**Glutamyl-tRNA(Gln) amidotransferase subunit A (gatA) in Staphylococcus aureus [Q2FWY9]**

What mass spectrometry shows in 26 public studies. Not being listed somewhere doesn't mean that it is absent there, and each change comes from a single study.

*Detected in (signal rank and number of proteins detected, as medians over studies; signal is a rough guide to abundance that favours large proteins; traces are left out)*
  cultured cells [rank 140 of 1300 (22 studies, middle half 97 to 210)]

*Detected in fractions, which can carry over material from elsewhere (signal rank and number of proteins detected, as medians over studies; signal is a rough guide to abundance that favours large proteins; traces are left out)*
  cultured cells, cytoplasm [rank 110 of 730 (1 study)]
  cultured cells, insoluble fraction [rank 110 of 600 (1 study)]
  cultured cells, cell surface [rank 140 of 750 (1 study)]
  cultured cells, culture medium [rank 260 of 1000 (2 studies, 180 to 340)]

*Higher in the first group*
  secreted proteins (TCA-precipitated culture supernatant) of Staphylococcus aureus USA300 LAC grown in TSB for 5 h | xdrA mutant vs wild type, mid-exponential phase (5 h) | 1.8x (n=3)

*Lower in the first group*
  Staphylococcus aureus USA300 JE2 strains grown in Mueller-Hinton broth | monensin-resistant mutant 3 vs susceptible parent strain | 1.4x (n=2)
  secreted proteins from Staphylococcus aureus USA300 LAC cultures grown in TSB | 6 h vs 3 h of growth | 2.1x (n=4)
  secreted proteins from Staphylococcus aureus USA300 LAC cultures grown in TSB | 16 h vs 3 h of growth | 1.7x (n=4)